**Mycobacterium tuberculosis ppsA, Phenolphthiocerol/phthiocerol polyketide synthase subunit A**

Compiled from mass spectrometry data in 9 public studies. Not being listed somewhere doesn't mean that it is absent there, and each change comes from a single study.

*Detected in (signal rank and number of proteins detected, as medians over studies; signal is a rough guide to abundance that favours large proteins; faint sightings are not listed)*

- cultured cells	no. 670 of 2200 (8 studies, middle half 500 to 970)

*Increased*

- Mycobacterium tuberculosis H37Rv cultures in Sauton's medium; zinc-limited vs zinc-replete medium: quantified only in Zn limited (n=3)
- Mycobacterium tuberculosis H37Ra cells grown in 7H9 medium with OADC; corramycin (0.125x MIC, 5 d) vs DMSO: 2.3-fold (n=4)